## Homo sapiens YARS – Tyrosine--tRNA ligase

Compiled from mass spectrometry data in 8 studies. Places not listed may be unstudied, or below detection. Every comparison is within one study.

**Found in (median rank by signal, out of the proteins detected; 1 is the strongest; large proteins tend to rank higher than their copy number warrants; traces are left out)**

  NALM-6 cells — #100 of 8100 (1 study)
  T2 cells — #84 of 4700 (1 study)
  brain microvascular endothelial cells — #350 of 4400 (2 studies, 320 to 370)
  ReN-derived astrocytes — #520 of 2300 (1 study)
  craniopharyngioma — #1600 of 5300 (1 study)

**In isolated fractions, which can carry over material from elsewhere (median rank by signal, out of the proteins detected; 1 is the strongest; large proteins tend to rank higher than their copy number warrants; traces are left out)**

  brain microvascular endothelial cells, extracellular vesicles — #310 of 2900 (1 study)
  NCI-H2081 cells, culture medium — #320 of 1400 (1 study)
  HCC4018 cells, culture medium — #430 of 1500 (1 study)

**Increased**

  day 59 duct-like organoids vs day 13 pancreatic progenitors — pancreatic cells differentiated in vitro from human embryonic stem cell line HUES8 — 1.8-fold (n=3)